**Dihydrolipoyllysine-residue succinyltransferase component of 2-oxoglutarate dehydrogenase complex, mitochondrial (EGM_20611), Macaca fascicularis [A0A2K5UP28]**

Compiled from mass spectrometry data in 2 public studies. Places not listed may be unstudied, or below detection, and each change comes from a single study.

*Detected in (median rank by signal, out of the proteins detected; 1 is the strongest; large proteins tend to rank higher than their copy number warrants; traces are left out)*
* spinal cord — #340 of 5200 (1 study)
* liver — #410 of 4300 (1 study)
* cerebral cortex — #690 of 5300 (1 study)